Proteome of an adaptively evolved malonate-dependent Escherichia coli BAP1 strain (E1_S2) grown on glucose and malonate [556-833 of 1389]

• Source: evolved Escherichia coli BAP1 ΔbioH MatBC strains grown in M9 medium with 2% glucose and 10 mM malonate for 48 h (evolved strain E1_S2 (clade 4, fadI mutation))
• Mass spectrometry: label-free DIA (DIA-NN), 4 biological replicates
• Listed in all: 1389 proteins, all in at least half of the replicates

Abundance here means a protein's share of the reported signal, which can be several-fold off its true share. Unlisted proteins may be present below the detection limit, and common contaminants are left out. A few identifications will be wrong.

556. bglX (Periplasmic beta-glucosidase); 240 ppm
557. moaB (Molybdenum cofactor biosynthesis protein B); 240 ppm
558. sufC (Probable ATP-dependent transporter SufC); 240 ppm
559. gcvT (Aminomethyltransferase); 240 ppm
560. maoP (Macrodomain Ori protein); 240 ppm
561. relA (GTP pyrophosphokinase); 230 ppm
562. sad (Succinate semialdehyde dehydrogenase [NAD(P)+] Sad); 230 ppm
563. moeA (Molybdopterin molybdenumtransferase); 230 ppm
564. gatD (Galactitol 1-phosphate 5-dehydrogenase); 230 ppm
565. malQ (4-alpha-glucanotransferase); 230 ppm
566. purE (N5-carboxyaminoimidazole ribonucleotide mutase); 230 ppm
567. speE (Polyamine aminopropyltransferase); 230 ppm
568. aroH (Phospho-2-dehydro-3-deoxyheptonate aldolase, Trp-sensitive); 230 ppm
569. cysE (Serine acetyltransferase); 230 ppm
570. glgA (Glycogen synthase); 220 ppm
571. ptsG (PTS system glucose-specific EIICB component); 220 ppm
572. glgP (Glycogen phosphorylase); 220 ppm
573. yjiA (Zinc chaperone YjiA); 220 ppm
574. prmB (Ribosomal protein uL3 glutamine methyltransferase); 220 ppm
575. ubiE (Ubiquinone/menaquinone biosynthesis C-methyltransferase UbiE); 220 ppm
576. glpK (Glycerol kinase); 220 ppm
577. dcrB (Inner membrane lipoprotein DcrB); 220 ppm
578. kbp (Potassium binding protein Kbp); 220 ppm
579. lpoB (Penicillin-binding protein activator LpoB); 220 ppm
580. ysgA (Putative carboxymethylenebutenolidase); 220 ppm
581. rpmE (Large ribosomal subunit protein bL31); 220 ppm
582. hscA (Chaperone protein HscA); 220 ppm
583. hemY (Protein HemY); 220 ppm
584. fre (NAD(P)H-flavin reductase); 210 ppm
585. yfgD (Uncharacterized protein YfgD); 210 ppm
586. hpt (Hypoxanthine phosphoribosyltransferase); 210 ppm
587. nusB (Transcription antitermination protein NusB); 210 ppm
588. prc (Tail-specific protease); 210 ppm
589. cra (Catabolite repressor/activator); 210 ppm
590. yceH (UPF0502 protein YceH); 210 ppm
591. elbB (Glyoxalase ElbB); 210 ppm
592. cdd (Cytidine deaminase); 210 ppm
593. malM (Maltose operon periplasmic protein); 210 ppm
594. murC (UDP-N-acetylmuramate--L-alanine ligase); 210 ppm
595. nuoI (NADH-quinone oxidoreductase subunit I); 210 ppm
596. nfsB (Oxygen-insensitive NAD(P)H nitroreductase); 210 ppm
597. dhaK (PEP-dependent dihydroxyacetone kinase, dihydroxyacetone-binding subunit DhaK); 210 ppm
598. arnC (Undecaprenyl-phosphate 4-deoxy-4-formamido-L-arabinose transferase); 200 ppm
599. mrcB (Penicillin-binding protein 1B); 200 ppm
600. kdsD (Arabinose 5-phosphate isomerase KdsD); 200 ppm
601. ppiA (Peptidyl-prolyl cis-trans isomerase A); 200 ppm
602. epd (D-erythrose-4-phosphate dehydrogenase); 200 ppm
603. yhdW (Putative amino-acid ABC transporter-binding protein YhdW); 200 ppm
604. seqA (Negative modulator of initiation of replication); 200 ppm
605. proC (Pyrroline-5-carboxylate reductase); 200 ppm
606. yeeN (Probable transcriptional regulatory protein YeeN); 200 ppm
607. menB (1,4-dihydroxy-2-naphthoyl-CoA synthase); 200 ppm
608. tsx (Nucleoside-specific channel-forming protein Tsx); 200 ppm
609. pheA (Bifunctional chorismate mutase/prephenate dehydratase); 200 ppm
610. avtA (Valine--pyruvate aminotransferase); 200 ppm
611. argP (HTH-type transcriptional regulator ArgP); 200 ppm
612. yciI (Protein YciI); 200 ppm
613. panB (3-methyl-2-oxobutanoate hydroxymethyltransferase); 200 ppm
614. mgsA (Methylglyoxal synthase); 190 ppm
615. dcd (dCTP deaminase); 190 ppm
616. rstA (Transcriptional regulatory protein RstA); 190 ppm
617. rsmH (Ribosomal RNA small subunit methyltransferase H); 190 ppm
618. ycdY (Chaperone protein YcdY); 190 ppm
619. engB (Probable GTP-binding protein EngB); 190 ppm
620. ddlB (D-alanine--D-alanine ligase B); 190 ppm
621. ycgL (Protein YcgL); 190 ppm
622. murD (UDP-N-acetylmuramoylalanine--D-glutamate ligase); 190 ppm
623. mnmE (tRNA modification GTPase MnmE); 190 ppm
624. ribC (Riboflavin synthase); 190 ppm
625. yajG (Uncharacterized lipoprotein YajG); 190 ppm
626. suhB (Nus factor SuhB); 190 ppm
627. folC (Dihydrofolate synthase/folylpolyglutamate synthase); 190 ppm
628. yhgF (Protein YhgF); 190 ppm
629. sspB (Stringent starvation protein B); 190 ppm
630. glnK (Nitrogen regulatory protein GlnK); 190 ppm
631. glnQ (Glutamine transport ATP-binding protein GlnQ); 190 ppm
632. yciT (Uncharacterized HTH-type transcriptional regulator YciT); 190 ppm
633. mioC (Protein MioC); 190 ppm
634. hycE (Formate hydrogenlyase subunit 5); 190 ppm, detected in 2 of 4
635. fbp (Fructose-1,6-bisphosphatase class 1); 190 ppm
636. grxC (Glutaredoxin 3); 180 ppm
637. mukB (Chromosome partition protein MukB); 180 ppm
638. ybgI (GTP cyclohydrolase 1 type 2 homolog); 180 ppm
639. dppF (Dipeptide transport ATP-binding protein DppF); 180 ppm
640. ltaE (Low specificity L-threonine aldolase); 180 ppm
641. thrB (Homoserine kinase); 180 ppm
642. erpA (Iron-sulfur cluster insertion protein ErpA); 180 ppm
643. rng (Ribonuclease G); 180 ppm
644. ydhR (Putative monooxygenase YdhR); 180 ppm
645. gloC (Hydroxyacylglutathione hydrolase GloC); 180 ppm
646. roxA (Ribosomal protein uL16 3-hydroxylase); 180 ppm
647. hisI (Histidine biosynthesis bifunctional protein HisIE); 180 ppm
648. cyoB (Cytochrome bo(3) ubiquinol oxidase subunit 1); 180 ppm
649. yciO (Uncharacterized protein YciO); 180 ppm
650. tyrR (HTH-type transcriptional regulatory protein TyrR); 170 ppm
651. rfbA (Glucose-1-phosphate thymidylyltransferase 1); 170 ppm
652. damX (Cell division protein DamX); 170 ppm
653. dnaB (Replicative DNA helicase DnaB); 170 ppm
654. tcyP (L-cystine transporter TcyP); 170 ppm
655. lolB (Outer-membrane lipoprotein LolB); 170 ppm
656. pcnB (Poly(A) polymerase I); 170 ppm
657. talA (Transaldolase A); 170 ppm
658. yiaD (Probable lipoprotein YiaD); 170 ppm
659. uvrA (UvrABC system protein A); 170 ppm
660. cysB (HTH-type transcriptional regulator CysB); 170 ppm
661. ubiI (2-octaprenylphenol hydroxylase); 170 ppm
662. yahK (Aldehyde reductase YahK); 170 ppm
663. ddlA (D-alanine--D-alanine ligase A); 170 ppm
664. sseA (3-mercaptopyruvate sulfurtransferase); 170 ppm
665. ynhG (Probable L,D-transpeptidase YnhG); 170 ppm
666. mrp (Iron-sulfur cluster carrier protein); 170 ppm
667. ychN (Protein YchN); 170 ppm
668. lptD (LPS-assembly protein LptD); 160 ppm
669. dnaN (Beta sliding clamp); 160 ppm
670. artJ (ABC transporter arginine-binding protein 1); 160 ppm
671. purF (Amidophosphoribosyltransferase); 160 ppm
672. yhhX (Uncharacterized oxidoreductase YhhX); 160 ppm
673. serB (Phosphoserine phosphatase); 160 ppm
674. gpsA (Glycerol-3-phosphate dehydrogenase [NAD(P)+]); 160 ppm
675. gsiB (Glutathione-binding protein GsiB); 160 ppm
676. bfr (Bacterioferritin); 160 ppm
677. prfC (Peptide chain release factor RF3); 160 ppm
678. folX (Dihydroneopterin triphosphate 2'-epimerase); 160 ppm
679. eptA (Phosphoethanolamine transferase EptA); 160 ppm
680. yqfB (N(4)-acetylcytidine amidohydrolase); 160 ppm
681. thiI (tRNA sulfurtransferase); 160 ppm
682. manA (Mannose-6-phosphate isomerase); 160 ppm
683. entB (Enterobactin synthase component B); 160 ppm
684. pyrF (Orotidine 5'-phosphate decarboxylase); 160 ppm
685. rbfA (30S ribosome-binding factor); 160 ppm
686. dppD (Dipeptide transport ATP-binding protein DppD); 160 ppm
687. rsmG (Ribosomal RNA small subunit methyltransferase G); 160 ppm
688. hflX (GTPase HflX); 160 ppm
689. pssA (CDP-diacylglycerol--serine O-phosphatidyltransferase PssA); 160 ppm
690. yhbS (Uncharacterized N-acetyltransferase YhbS); 150 ppm
691. asmA (Protein AsmA); 150 ppm
692. aroD (3-dehydroquinate dehydratase); 150 ppm
693. allR (HTH-type transcriptional repressor AllR); 150 ppm
694. thyA (Thymidylate synthase); 150 ppm
695. rsuA (Ribosomal small subunit pseudouridine synthase A); 150 ppm
696. galF (UTP--glucose-1-phosphate uridylyltransferase); 150 ppm
697. msbA (ATP-dependent lipid A-core flippase); 150 ppm
698. selB (Selenocysteine-specific elongation factor); 150 ppm
699. fruA (PTS system fructose-specific EIIB'BC component); 150 ppm
700. dppB (Dipeptide transport system permease protein DppB); 150 ppm
701. sohB (Probable protease SohB); 150 ppm
702. alaA (Glutamate-pyruvate aminotransferase AlaA); 150 ppm
703. minE (Cell division topological specificity factor); 150 ppm
704. ybjP (Uncharacterized lipoprotein YbjP); 150 ppm
705. lepB (Signal peptidase I); 150 ppm
706. hypB (Hydrogenase maturation factor HypB); 150 ppm
707. lgt (Phosphatidylglycerol--prolipoprotein diacylglyceryl transferase); 150 ppm
708. gcd (Quinoprotein glucose dehydrogenase); 150 ppm
709. yejK (Nucleoid-associated protein YejK); 150 ppm
710. nadC (Nicotinate-nucleotide pyrophosphorylase [carboxylating]); 150 ppm
711. corC (Magnesium and cobalt efflux protein CorC); 150 ppm
712. btuE (Thioredoxin/glutathione peroxidase BtuE); 150 ppm
713. ptsN (Nitrogen regulatory protein); 140 ppm
714. plsB (Glycerol-3-phosphate acyltransferase); 140 ppm
715. zipA (Cell division protein ZipA); 140 ppm
716. rsmA (Ribosomal RNA small subunit methyltransferase A); 140 ppm
717. hslV (ATP-dependent protease subunit HslV); 140 ppm
718. trmJ (tRNA (cytidine/uridine-2'-O-)-methyltransferase TrmJ); 140 ppm
719. osmC (Peroxiredoxin OsmC); 140 ppm
720. nagA (N-acetylglucosamine-6-phosphate deacetylase); 140 ppm
721. tsaC (Threonylcarbamoyl-AMP synthase); 140 ppm
722. ygiF (Inorganic triphosphatase); 140 ppm
723. mpl (UDP-N-acetylmuramate--L-alanyl-gamma-D-glutamyl-meso-2,6-diaminoheptandioate ligase); 140 ppm
724. prfA (Peptide chain release factor RF1); 140 ppm
725. lacI (Lactose operon repressor); 140 ppm
726. prmA (Ribosomal protein L11 methyltransferase); 140 ppm
727. emrA (Multidrug export protein EmrA); 140 ppm
728. secY (Protein translocase subunit SecY); 140 ppm
729. hemE (Uroporphyrinogen decarboxylase); 140 ppm
730. yadG (Uncharacterized ABC transporter ATP-binding protein YadG); 140 ppm
731. sufS (Cysteine desulfurase); 140 ppm
732. mlaF (Intermembrane phospholipid transport system ATP-binding protein MlaF); 140 ppm
733. yfeX (Dye-decolorizing peroxidase YfeX); 140 ppm
734. ftnA (Bacterial non-heme ferritin); 140 ppm
735. cpoB (Cell division coordinator CpoB); 140 ppm
736. ytfP (Gamma-glutamylcyclotransferase family protein YtfP); 130 ppm
737. frsA (Esterase FrsA); 130 ppm
738. gloB (Hydroxyacylglutathione hydrolase GloB); 130 ppm
739. adiA (Biodegradative arginine decarboxylase); 130 ppm, detected in 3 of 4
740. nlpD (Murein hydrolase activator NlpD); 130 ppm
741. cydB (Cytochrome bd-I ubiquinol oxidase subunit 2); 130 ppm
742. glnE (Bifunctional glutamine synthetase adenylyltransferase/adenylyl-removing enzyme); 130 ppm
743. rsmC (Ribosomal RNA small subunit methyltransferase C); 130 ppm
744. uspG (Universal stress protein UP12); 130 ppm
745. yicH (AsmA family protein YicH); 130 ppm
746. yghU (Disulfide-bond oxidoreductase YghU); 130 ppm
747. cyaY (Iron-sulfur cluster assembly protein CyaY); 130 ppm
748. ushA (Protein UshA); 130 ppm
749. yfgM (Ancillary SecYEG translocon subunit); 130 ppm
750. oxyR (DNA-binding transcriptional dual regulator OxyR); 130 ppm
751. nudE (ADP compounds hydrolase NudE); 130 ppm
752. rplW (Large ribosomal subunit protein uL23); 130 ppm
753. rfbB (dTDP-glucose 4,6-dehydratase 1); 130 ppm
754. yggL (Uncharacterized protein YggL); 130 ppm
755. orn (Oligoribonuclease); 120 ppm
756. atpB (ATP synthase subunit a); 120 ppm
757. ubiK (Ubiquinone biosynthesis accessory factor UbiK); 120 ppm
758. hemC (Porphobilinogen deaminase); 120 ppm
759. xseB (Exodeoxyribonuclease 7 small subunit); 120 ppm
760. pflA (Pyruvate formate-lyase 1-activating enzyme); 120 ppm
761. lolD (Lipoprotein-releasing system ATP-binding protein LolD); 120 ppm
762. truD (tRNA pseudouridine synthase D); 120 ppm
763. hxpB (Hexitol phosphatase B); 120 ppm
764. ygfB (UPF0149 protein YgfB); 120 ppm
765. lpxA (Acyl-[acyl-carrier-protein]--UDP-N-acetylglucosamine O-acyltransferase); 120 ppm
766. pspB (Phage shock protein B); 120 ppm
767. murF (UDP-N-acetylmuramoyl-tripeptide--D-alanyl-D-alanine ligase); 120 ppm
768. speB (Agmatinase); 120 ppm
769. tmk (Thymidylate kinase); 120 ppm
770. rimP (Ribosome maturation factor RimP); 120 ppm
771. glnG (DNA-binding transcriptional regulator NtrC); 120 ppm
772. mdoH (Glucans biosynthesis glucosyltransferase H); 120 ppm
773. ycaR (UPF0434 protein YcaR); 120 ppm, detected in 3 of 4
774. ubiF (3-demethoxyubiquinol 3-hydroxylase); 110 ppm
775. frdA (Fumarate reductase flavoprotein subunit); 110 ppm
776. zapE (Cell division protein ZapE); 110 ppm
777. lolA (Outer-membrane lipoprotein carrier protein); 110 ppm
778. yeaY (Uncharacterized lipoprotein YeaY); 110 ppm
779. yeiP (Elongation factor P-like protein); 110 ppm
780. anmK (Anhydro-N-acetylmuramic acid kinase); 110 ppm
781. ycaO (Ribosomal protein S12 methylthiotransferase accessory factor YcaO); 110 ppm
782. xthA (Exodeoxyribonuclease III); 110 ppm
783. pyrI (Aspartate carbamoyltransferase regulatory chain); 110 ppm
784. yhbY (RNA-binding protein YhbY); 110 ppm
785. murG (UDP-N-acetylglucosamine--N-acetylmuramyl-(pentapeptide) pyrophosphoryl-undecaprenol N-acetylglucosamine transferase); 110 ppm
786. udk (Uridine kinase); 110 ppm
787. hmp (Flavohemoprotein); 110 ppm
788. parC (DNA topoisomerase 4 subunit A); 110 ppm
789. ubiD (3-octaprenyl-4-hydroxybenzoate carboxy-lyase); 110 ppm
790. argA (Amino-acid acetyltransferase); 110 ppm
791. gabT (4-aminobutyrate aminotransferase GabT); 110 ppm
792. ibpB (Small heat shock protein IbpB); 110 ppm
793. nuoE (NADH-quinone oxidoreductase subunit E); 110 ppm
794. ubiG (Ubiquinone biosynthesis O-methyltransferase); 110 ppm
795. fpr (Flavodoxin/ferredoxin--NADP reductase); 110 ppm
796. folP (Dihydropteroate synthase); 110 ppm
797. curA (NADPH-dependent curcumin reductase); 110 ppm
798. yeiG (S-formylglutathione hydrolase YeiG); 110 ppm
799. ybhG (UPF0194 membrane protein YbhG); 110 ppm
800. codA (Cytosine deaminase); 110 ppm, detected in 3 of 4
801. btsT (Pyruvate/proton symporter BtsT); 110 ppm
802. obgE (GTPase ObgE/CgtA); 110 ppm
803. gph (Phosphoglycolate phosphatase); 110 ppm
804. mlaD (Intermembrane phospholipid transport system binding protein MlaD); 110 ppm
805. cydD (Glutathione/L-cysteine transport system ATP-binding/permease protein CydD); 110 ppm
806. yigB (5-amino-6-(5-phospho-D-ribitylamino)uracil phosphatase YigB); 100 ppm
807. speD (S-adenosylmethionine decarboxylase proenzyme); 100 ppm
808. osmE (Osmotically-inducible putative lipoprotein OsmE); 100 ppm
809. rph (Truncated inactive ribonuclease PH); 100 ppm
810. yfcE (Phosphodiesterase YfcE); 100 ppm
811. cysA (Sulfate/thiosulfate import ATP-binding protein CysA); 100 ppm
812. cyoA (Cytochrome bo(3) ubiquinol oxidase subunit 2); 100 ppm
813. fruK (1-phosphofructokinase); 100 ppm
814. ribB (3,4-dihydroxy-2-butanone 4-phosphate synthase); 100 ppm
815. creA (Protein CreA); 100 ppm
816. lpxD (UDP-3-O-(3-hydroxymyristoyl)glucosamine N-acyltransferase); 100 ppm
817. msyB (Acidic protein MsyB); 100 ppm, detected in 3 of 4
818. lpp (Major outer membrane lipoprotein Lpp); 100 ppm
819. queA (S-adenosylmethionine:tRNA ribosyltransferase-isomerase); 100 ppm
820. zapA (Cell division protein ZapA); 100 ppm
821. dhaM (PEP-dependent dihydroxyacetone kinase, phosphoryl donor subunit DhaM); 100 ppm
822. mnmG (tRNA uridine 5-carboxymethylaminomethyl modification enzyme MnmG); 100 ppm
823. frmA (S-(hydroxymethyl)glutathione dehydrogenase); 100 ppm
824. hdhA (7alpha-hydroxysteroid dehydrogenase); 99 ppm
825. rsmB (Ribosomal RNA small subunit methyltransferase B); 98 ppm
826. ymdB (O-acetyl-ADP-ribose deacetylase); 98 ppm
827. ycbX (Uncharacterized protein YcbX); 98 ppm
828. pyrH (Uridylate kinase); 98 ppm
829. ybeL (Uncharacterized protein YbeL); 98 ppm
830. ygiC (Putative acid--amine ligase YgiC); 97 ppm
831. yaaA (DNA-binding and peroxide stress resistance protein YaaA); 97 ppm
832. nadR (Trifunctional NAD biosynthesis/regulator protein NadR); 97 ppm
833. betA (Oxygen-dependent choline dehydrogenase); 97 ppm